Pgm2l1 (Glucose 1,6-bisphosphate synthase), Mus musculus

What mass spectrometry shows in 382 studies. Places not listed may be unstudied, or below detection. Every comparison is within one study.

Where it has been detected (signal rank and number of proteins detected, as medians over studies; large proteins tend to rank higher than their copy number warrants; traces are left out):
midbrain [#190 of 5100 (1 study)]
prefrontal cortex [#320 of 5600 (4 studies, 160 to 690)]
thalamus [#410 of 5200 (2 studies, 320 to 500)]
peripheral nerve [#360 of 2900 (1 study)]
corpus callosum [#480 of 5100 (2 studies, 330 to 630)]
cardiomyocytes [#510 of 5500 (1 study)]
cortex [#440 of 3400 (4 studies, 330 to 670)]
cultured hippocampal neurons [#510 of 4400 (1 study)]
brain [#510 of 4400 (46 studies, middle half 430 to 690)]
hippocampus [#500 of 4100 (47 studies, middle half 380 to 600)]
medial prefrontal cortex [#390 of 2400 (1 study)]
germinal vesicle oocytes [#490 of 3800 (2 studies, 290 to 690)]
mixed forebrain culture [#470 of 3300 (1 study)]
MII oocytes [#620 of 5200 (3 studies, 470 to 670)]
ventral tegmental area [#500 of 3200 (1 study)]
cerebral cortex [#580 of 4400 (16 studies, middle half 320 to 780)]
neural retina [#700 of 6200 (2 studies, 600 to 810)]
striatum [#630 of 4900 (10 studies, middle half 500 to 880)]
late 2-cell embryo [#690 of 5200 (2 studies, 620 to 750)]
late 1-cell embryo [#750 of 5200 (2 studies, 670 to 840)]
hippocampal neurons [#920 of 7300 (2 studies, 850 to 980)]
spermatocytes [#920 of 7000 (1 study)]
hippocampal CA pyramidal cell layer [#690 of 3800 (1 study)]
dorsal root ganglion [#1100 of 7900 (3 studies, 510 to 1300)]
8-cell embryo [#530 of 1900 (4 studies, 410 to 610)]
4-cell embryo [#520 of 1700 (4 studies, 410 to 610)]
cortico-hippocampal neurons [#770 of 3800 (1 study)]
motor cortex [#590 of 2100 (1 study)]
2-cell embryo [#560 of 1800 (2 studies, 440 to 680)]
caudate putamen [#500 of 1500 (1 study)]
retina [#720 of 3000 (15 studies, middle half 520 to 930)]
embryo head [#1100 of 7400 (1 study)]
medial forebrain bundle [#510 of 1500 (1 study)]
primary neurons [#1300 of 9200 (1 study)]
sciatic nerve [#1000 of 5500 (6 studies, 300 to 1400)]
hippocampal slice culture [#580 of 1800 (1 study)]
1-cell embryo [#620 of 2000 (2 studies, 560 to 680)]
ventral mesencephalon [#540 of 1500 (1 study)]
dentate gyrus granule cell layer [#890 of 3700 (1 study)]
spinal cord [#840 of 3300 (5 studies, 640 to 1400)]
morula [#730 of 2400 (4 studies, 510 to 1200)]
metaphase II oocytes [#610 of 1600 (1 study)]
oocytes [#800 of 2800 (6 studies, 650 to 910)]
forebrain excitatory neurons [#1000 of 4700 (1 study)]
bone marrow pro/pre-B cells [#1000 of 4200 (1 study)]
full-grown oocytes [#870 of 3200 (2 studies, 580 to 1200)]
nucleus accumbens [#650 of 1700 (4 studies, 410 to 740)]
MH22a cells [#1300 of 6300 (1 study)]
cortical neurons [#1100 of 4900 (9 studies, middle half 700 to 1600)]
frontal cortex [#1100 of 4200 (3 studies, 690 to 1300)]
forebrain [#1100 of 4700 (2 studies, 750 to 1500)]
brainstem [#990 of 3300 (1 study)]
cerebellum [#1300 of 5500 (9 studies, middle half 1100 to 1700)]
hypothalamus [#1100 of 3900 (9 studies, middle half 750 to 1200)]
prostate [#1000 of 3100 (2 studies, 530 to 1500)]
olfactory bulb [#1300 of 4800 (2 studies, 1000 to 1500)]
round spermatids [#1500 of 6100 (2 studies, 1400 to 1600)]
reticulocytes [#860 of 2000 (1 study)]
cortical neurons (Mus musculus with West Nile virus) [#1400 of 4800 (1 study)]
dentate gyrus [#1200 of 3800 (2 studies, 1100 to 1400)]
oocytes and preimplantation embryos [#1000 of 2600 (1 study)]
testis [#1600 of 5500 (8 studies, middle half 1400 to 1800)]
hippocampal graft (Homo sapiens with Mus musculus) [#2000 of 7600 (1 study)]
bEnd.3 cells [#1600 of 5300 (2 studies, 1400 to 1800)]
blastocyst [#1700 of 5100 (2 studies, 1300 to 2000)]
preosteoclasts [#1800 of 5600 (1 study)]
quadriceps muscle [#1700 of 4200 (2 studies, 1600 to 1700)]
cortical cultures [#1700 of 4200 (1 study)]
naive CD4+ T cells [#1500 of 3100 (1 study)]
cortical cultures (Mus musculus with Human alphaherpesvirus 1) [#1700 of 4100 (1 study)]
spermatogonia [#2100 of 5900 (2 studies, 1600 to 2500)]
preMegE bone marrow progenitors [#1800 of 4200 (1 study)]
neural stem cells [#2100 of 6200 (2 studies, 1900 to 2400)]
Hepa 1-6 cells [#2500 of 7800 (1 study)]
gastrocnemius muscle [#1800 of 4100 (3 studies, 1400 to 2100)]
mini-oocytes [#2300 of 6000 (1 study)]
immortalized bone marrow-derived macrophages [#1900 of 4400 (1 study)]
bone marrow [#2500 of 7600 (2 studies, 1500 to 3600)]
N9 microglia [#2300 of 6300 (1 study)]
rectus femoris muscle [#1500 of 2700 (1 study)]
thymus [#2700 of 7800 (3 studies, 1300 to 3000)]
spleen B cells [#2300 of 5900 (2 studies, 1900 to 2700)]
alveolar macrophages [#1900 of 4000 (1 study)]
large intestine [#2600 of 7300 (1 study)]
bone marrow-derived macrophages [#2500 of 6200 (7 studies, 1800 to 3000)]
brain endothelial cells [#2500 of 6400 (2 studies, 1900 to 3100)]
liver sinusoidal endothelial cells [#2600 of 6500 (1 study)]
gonadal adipose tissue [#2600 of 6400 (1 study)]
circle of Willis [#2000 of 4000 (1 study)]
paw skin [#2700 of 6900 (2 studies, 2700 to 2800)]
nucleus pulposus [#2200 of 4300 (1 study)]
skeletal muscle [#2000 of 3700 (7 studies, 230 to 3900)]
tibialis anterior muscle [#1800 of 2800 (1 study)]
cultured microglia [#2800 of 7000 (1 study)]
glomeruli [#3400 of 9700 (1 study)]
thoracic aorta [#3100 of 7900 (1 study)]
muscle [#2100 of 3500 (1 study)]
neuroblastoma tumor [#3200 of 8200 (2 studies, 2500 to 4000)]
lung [#2800 of 6300 (14 studies, middle half 2300 to 3100)]
preCFU-E bone marrow progenitors [#2400 of 4400 (1 study)]
cortical astrocytes [#2900 of 6500 (1 study)]
inhibitory forebrain neurons [#2200 of 3800 (1 study)]
peritoneal macrophages [#3000 of 6800 (1 study)]
natural killer cells [#2500 of 4600 (1 study)]
activated B cells [#3400 of 7800 (2 studies, 2800 to 3900)]
spleen [#3400 of 7800 (8 studies, middle half 2500 to 3900)]
peritoneal exudate cells [#2700 of 4700 (1 study)]
subcutaneous white adipose tissue [#3300 of 7100 (2 studies, 2400 to 4200)]
immortalized macrophages [#2800 of 4900 (1 study)]
small intestine [#3100 of 6000 (2 studies, 2100 to 4200)]
pelvis [#3200 of 6100 (1 study)]
activated CD4+ T cells [#2800 of 4800 (1 study)]
blood myeloid cells [#3200 of 6000 (1 study)]
macrophages [#3100 of 5500 (2 studies, 2800 to 3300)]
forearm bone [#3300 of 6400 (1 study)]
Ba/F3 cells [#3100 of 5300 (2 studies, 3000 to 3100)]
stomach [#3700 of 7700 (2 studies, 2300 to 5100)]
blood basophils [#2600 of 3700 (1 study)]
gonadal white adipocytes [#3700 of 7600 (1 study)]
microglia [#3500 of 6700 (6 studies, 3000 to 4000)]
pancreas [#3900 of 7900 (1 study)]
spinal cord macrophages [#4000 of 8400 (1 study)]
subcutaneous adipose tissue [#3500 of 6200 (2 studies, 1900 to 5000)]
femur [#3500 of 6200 (1 study)]
peritoneal mast cells [#3100 of 4700 (1 study)]
heart left ventricle [#3200 of 5100 (1 study)]
ovary [#3700 of 6900 (2 studies, 3200 to 4200)]
γδT17 cells [#3500 of 6100 (1 study)]
CD4+ T cells [#3800 of 7100 (2 studies, 2900 to 4700)]
NSC-34 cells [#3600 of 6300 (1 study)]
splenic red pulp macrophages [#3700 of 6400 (1 study)]
pancreatic islets [#4300 of 8500 (2 studies, 4000 to 4500)]
T cells [#3800 of 6500 (2 studies, 2800 to 4700)]
cardiac outflow tract [#3700 of 6200 (1 study)]
blood progenitor cells [#4300 of 8300 (1 study)]
heart [#3700 of 5900 (3 studies, 460 to 4300)]
liver [#4000 of 6800 (16 studies, middle half 3000 to 4500)]
jejunum [#4300 of 7600 (2 studies, 2600 to 6100)]
B cells [#4100 of 6800 (2 studies, 3100 to 5200)]
CD8+ T cells [#4200 of 6800 (4 studies, 3600 to 4800)]
IMG microglial cells [#4500 of 7700 (2 studies, 3900 to 5100)]
embryonic stem cells [#4400 of 7200 (7 studies, 650 to 5600)]
mast cells [#4200 of 6600 (1 study)]
astrocytes [#4400 of 6800 (2 studies, 4300 to 4400)]
brown adipose tissue [#4200 of 6300 (2 studies, 3200 to 5200)]
BV-2 cells [#4500 of 7100 (2 studies, 3700 to 5200)]
lymph node T cells [#4400 of 7000 (1 study)]
adipose tissue [#4300 of 6500 (1 study)]
visceral adipose tissue [#5100 of 8700 (1 study)]
embryonic fibroblasts [#5000 of 8300 (4 studies, 4200 to 5700)]
anterior presomitic mesoderm [#5000 of 7800 (1 study)]
colon [#5500 of 9400 (2 studies, 5200 to 5800)]
posterior presomitic mesoderm [#5100 of 7800 (1 study)]
Th2 cells [#5000 of 7200 (1 study)]
somites [#5200 of 7800 (1 study)]
intestine [#5300 of 8000 (1 study)]
kidney glomerulus [#5700 of 8800 (1 study)]

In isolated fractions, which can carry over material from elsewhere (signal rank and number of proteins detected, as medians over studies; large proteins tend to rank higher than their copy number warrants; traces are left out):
cerebral cortex, cytosol [#340 of 8200 (1 study)]
hippocampus, cytosol [#350 of 7800 (1 study)]
cerebral cortex, synaptoneurosomes [#510 of 8600 (1 study)]
striatum, synaptosomes [#550 of 7800 (1 study)]
cortical neuron neurites, neurites [#420 of 4500 (1 study)]
hippocampus, FACS-sorted mossy fiber synaptosomes [#390 of 2400 (1 study)]
cerebral cortex, synaptosomes [#700 of 6400 (2 studies, 520 to 870)]
hippocampus, soluble fraction [#350 of 1500 (1 study)]
hippocampus, P2 membrane fraction [#540 of 2900 (1 study)]
brain, synaptic vesicles [#560 of 3100 (1 study)]
hippocampus, synaptosomes [#720 of 4900 (4 studies, 560 to 1100)]
brain, synaptoneurosomes [#670 of 4300 (1 study)]
striatum synaptosomes, synaptosomes [#570 of 2500 (1 study)]
cortical neuron soma, soma [#890 of 5800 (1 study)]
frontal cortex, synaptosomes [#650 of 3000 (1 study)]
synaptosomes [#660 of 3000 (1 study)]
brain, extracellular vesicles [#570 of 2100 (3 studies, 200 to 1000)]
gastrocnemius muscle, soluble fraction [#830 of 4300 (1 study)]
brain, membranes [#1100 of 3900 (2 studies, 930 to 1200)]
bone marrow, cytoplasm [#2100 of 8000 (1 study)]
brain microvessels, microvascular fragments [#2400 of 9100 (1 study)]

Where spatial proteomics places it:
nucleus (UniProt gives cytoplasm and cytosol) [liver]

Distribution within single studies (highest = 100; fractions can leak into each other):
8-cell embryo 100, metaphase II oocytes 98, 4-cell embryo 91, germinal vesicle oocytes 80, down to blastocyst 19
brain 100, kidney 15, liver 13
thymus 100, spleen 43
4-cell embryo 100, 8-cell embryo 92, morula 84, MII oocytes 83, down to blastocyst 40
cultured microglia 100, microglia 43, BV-2 cells 18
cerebral cortex 100, hippocampus 81, cerebellum 40
brain 100, liver 15, kidney 14
heart 100, brain 80, skeletal muscle 26, bone marrow 14, down to gonadal adipose tissue 7
dorsal spinal cord 100, dorsal root ganglion 90, sciatic nerve 49, paw skin 12
fractions of neural stem cells: cytosol 100, whole 43, nucleus 13
hippocampus 100, frontal cortex 89, septum 83, striatum 75, down to cerebellum 43

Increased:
Eif4a1 knockout vs wild type, in splenic B cells from Cd23-cre mice activated for 24 h on CD40L-expressing feeder cells with IL-4: 2-fold (n=3)
MYCi361 vs untreated, both activated, in primary B cells from mouse lymph nodes: 1.7-fold (n=3)
TLR9 ligand added vs none, in wild-type B cells stimulated with anti-IgM and anti-CD40, in splenic CD23+ B cells from mice, purified and stimulated in vitro: 2-fold (n=4)
TLR9 ligand added vs none, in Rock1 knockout B cells stimulated with anti-IgM and anti-CD40, in splenic CD23+ B cells from mice, purified and stimulated in vitro: 1.9-fold (n=4)
high-fat diet vs normal chow diet, in interscapular brown adipose tissue of mice: 1.3-fold (n=4)
day 3 vs day 0 of reprogramming, wild-type, in mouse embryonic fibroblasts and early iPSC colonies during reprogramming with Yamanaka factors: 2.4-fold (n=3)
Elp3 knockout vs control, both with 50 nM rapamycin, in mouse EPP2 pancreatic cancer cells with doxycycline-induced Cas9: 1.6-fold (n=5)
medium from Atg7 knockout adipocytes vs medium from wild type adipocytes, both on high-fat diet, in medium conditioned for 24 h by gonadal white adipose tissue adipocytes from high-fat-diet-fed mice: 1.6-fold (n=4)
CCDC134 knockout vs control sgRen, in Hoxb8-immortalized myeloid progenitors from C57BL/6 mice differentiated into macrophages in culture: 1.8-fold (n=4)
IL-4 vs untreated, in cultured primary mouse mast cells: 2-fold (n=4)
IgE and IL-4 vs untreated, in cultured primary mouse mast cells: 2.2-fold (n=4)
IgE and IL-33 vs untreated, in cultured primary mouse mast cells: 2.1-fold (n=4)
IL-4 and IL-33 vs untreated, in cultured primary mouse mast cells: 2.8-fold (n=4)
IgE, IL-4 and IL-33 vs untreated, in cultured primary mouse mast cells: 3.1-fold (n=4)
E15.5 vs E14, in neocortex lysate of CD-1 mice: 1.8-fold (n=3)
P0 vs E17, in neocortex lysate of CD-1 mice: 2.7-fold (n=3)
14-week-old vs 4-week-old females, in sciatic nerve of C57BL/6J mice: 1.6-fold (n=3)

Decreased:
LPS + IL-4 stimulation vs naive, in primary B cells from mouse lymph nodes, activated in culture: 2.4-fold (n=3)
activated vs naive, in primary B cells from mouse lymph nodes: 2.6-fold (n=3)
LPS and IL-4 (24 h) vs naive, in CD19+ B cells sorted from lymph nodes of adult C57BL/6 mice: 1.6-fold (n=3)
anti-IgM (40 h) vs naive, in B cells purified from lymph nodes of adult C57BL/6 mice: 3.6-fold (n=3)
anti-IgM + anti-CD40 (40 h) vs naive, in B cells purified from lymph nodes of adult C57BL/6 mice: 3.9-fold (n=3)
anti-IgM + anti-CD40 + IL-4 (40 h) vs naive, in B cells purified from lymph nodes of adult C57BL/6 mice: 3.1-fold (n=3)
anti-IgM + IL-4 (40 h) vs naive, in B cells purified from lymph nodes of adult C57BL/6 mice: 2.5-fold (n=3)
blastocyst vs full-grown oocyte, in blastocysts from C57BL/6J female x PWK/PhJ male mice, cultured in vitro from 8-cell embryos vs full-grown oocytes of C57BL/6J female mice: 9.1-fold (n=2)
leukemia with heterozygous mutant IL7R vs control pro/pre-B cells, in sorted CD45-intermediate B220-intermediate IgM-negative pro- and pre-B cell precursors from bone marrow of mice: 2-fold (n=3)
leukemia with homozygous mutant IL7R vs control pro/pre-B cells, in sorted CD45-intermediate B220-intermediate IgM-negative pro- and pre-B cell precursors from bone marrow of mice: 4-fold (n=3)
CD3/CD28 activation for 24 h vs non-stimulated, empty vector, in primary CD4+ T cells from mice transduced with an empty vector: 1.8-fold (n=4)
CD3/CD28 activation for 48 h vs non-stimulated, empty vector, in primary CD4+ T cells from mice transduced with an empty vector: 2.7-fold (n=4)
CD3/CD28 stimulation for 48 h vs not stimulated, Foxk1 knockout, in CD8+ T cells from wild-type mice: 2.2-fold (n=4)
CYLD-deficient vs wild-type, day 3 of reprogramming, in mouse embryonic fibroblasts and early iPSC colonies during reprogramming with Yamanaka factors: 3.7-fold (n=3)
CYLD-deficient vs wild-type, day 4 of reprogramming, in mouse embryonic fibroblasts and early iPSC colonies during reprogramming with Yamanaka factors: 4.5-fold (n=3)
2i + LIF medium vs serum + LIF medium, in 46C mouse embryonic stem cells: 1.6-fold (n=2)
4 weeks high-fat diet then 4 weeks chow vs 8 weeks regular chow, in epididymal visceral white adipose tissue of mice: 2.6-fold (n=5)
COX10 knockout vs wild type, in gastrocnemius muscle of adult male mice: 1.6-fold (n=3)
LPS (6 h) vs untreated, in immortalized mouse macrophages (wild type): 1.7-fold (n=3)
LPS (6 h) vs untreated, in MARCKS knockout cells, in immortalized mouse macrophages with CRISPR MARCKS knockout: 2.4-fold (n=3)
LPS (24 h) vs untreated, in MARCKS knockout cells, in immortalized mouse macrophages with CRISPR MARCKS knockout: 2.2-fold (n=3)
wild-type Citrobacter rodentium infection vs uninfected, in intestinal epithelial cells isolated from the colon of mice: 1.6-fold (n=2)
Slc6a6 (TauT) knockout vs wild type, in Lin-negative leukemia stem cells sorted from spleens of leukemic mice: 9.2-fold (n=5)
4F mini-oocytes (day 21) vs in vivo fully grown oocytes, in oocyte-like cells (mini-oocytes) induced in culture from mouse embryonic stem cells vs fully grown oocytes collected from ovaries of mice: 3-fold (n=3)
8F mini-oocytes (day 21) vs in vivo fully grown oocytes, in oocyte-like cells (mini-oocytes) induced in culture from mouse embryonic stem cells vs fully grown oocytes collected from ovaries of mice: 2.5-fold (n=3)
hormone pellet (8 weeks) vs untreated, in prostate tissue of mice: 2.2-fold (n=7)
early pachytene vs zygotene spermatocytes, in sorted male germ cells from mouse testis: 1.5-fold (n=3)
glutamatergic neuron-specific Fbxo7 knockout vs wild type, in synaptic membrane fraction from striatum of mice: 1.6-fold (n=3)
human aromatase overexpression (AROM+) vs wild type, in testis of 11-month-old male mice: 1.6-fold (n=3)

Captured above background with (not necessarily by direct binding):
astrocyte TurboID endfoot pull-down vs tdTomato control pull-down, both LPS-injected, in streptavidin pull-downs of biotinylated proteins from isolated cortical blood vessels of adult mice with astrocyte-specific AAV expression: 2.5-fold (n=3)
10 µM sterculic acid vs vehicle, no LPS, in streptavidin pull-downs of biotin-tetrazine clicked proteins from mouse DC2.4 dendritic cells: 3.1-fold (n=3)
APEX2 labeling vs APEX2-negative control, in streptavidin pull-downs from medial forebrain bundle of adult mice with APEX2 expressed in dopaminergic neurons: 4-fold (n=4)
APEX2 labeling vs APEX2-negative control, in streptavidin pull-downs from striatum of adult mice with APEX2 expressed in dopaminergic neurons: 12-fold (n=4)

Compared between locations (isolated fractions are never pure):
brain capillary fraction vs whole brain lysate, in Mus musculus: 18-fold lower (n=4)
isolated brain endothelial cells vs full brain tissue, in Mus musculus: 8.4-fold lower (n=4)
cerebellum vs frontal cortex, in Mus musculus: 2.1-fold lower (n=8)
kidney vs brain, in Mus musculus: 6.8-fold lower (n=2)
kidney vs brain, in Mus musculus: 7-fold lower (n=2)
liver vs brain, in Mus musculus: 7.7-fold lower (n=2)
liver vs brain, in Mus musculus: 6.7-fold lower (n=2)
lung vs liver, ZT7, in Mus musculus nuclear extract: 22-fold higher (n=3)
nucleus vs whole cell input, in mouse neural stem cells: 3.5-fold lower (n=4)
nucleus vs cytosol, in mouse neural stem cells: 8-fold lower (n=4)
pDC vs cDC1, in Mus musculus: 1.9-fold higher (n=4)
preCFU-E vs preMegE, both wild type, in Mus musculus: 2-fold lower (n=3)
outer nuclear layer vs photoreceptor segments, in control mice, in Mus musculus: 1.7-fold higher (n=6)
thymus vs spleen, in Mus musculus: 2.1-fold higher (n=3)

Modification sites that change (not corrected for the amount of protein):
S175 phosphorylation (Q8CAA7): JAK2 V617F vs wild-type JAK2, both untreated, in mouse Ba/F3 pro-B cells expressing JAK2: 3.8-fold higher (n=4)
S175 phosphorylation (Q8CAA7): quizartinib (24 h) vs untreated, in mouse Ba/F3 cells expressing FLT3-ITD with the insertion in the juxtamembrane domain: 1.6-fold higher (n=4)
S175 phosphorylation (Q8CAA7): Fgfr2 lacking exon 18 fused to Bicc1 vs full-length Fgfr2 fused to Bicc1, in mouse NMuMG mammary epithelial cells stably expressing the indicated construct: 1.6-fold lower (n=3)